PE31 PE family protein PE31 in Mycobacterium tuberculosis [I6YG87]

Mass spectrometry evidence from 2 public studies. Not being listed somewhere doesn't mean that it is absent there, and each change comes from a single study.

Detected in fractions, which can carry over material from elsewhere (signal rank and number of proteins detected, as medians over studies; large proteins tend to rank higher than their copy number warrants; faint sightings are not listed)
cultured cells, culture medium: #18 of 730 (1 study)

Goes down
acid stress pH 4.5 vs pH 6.5, in cell lysate of Mycobacterium tuberculosis clinical isolate S169 cultures: 2.4-fold (n=3)
acid stress pH 4.5 vs pH 6.5, in culture filtrate of Mycobacterium tuberculosis clinical isolate S169 cultures: 3.3-fold (n=3)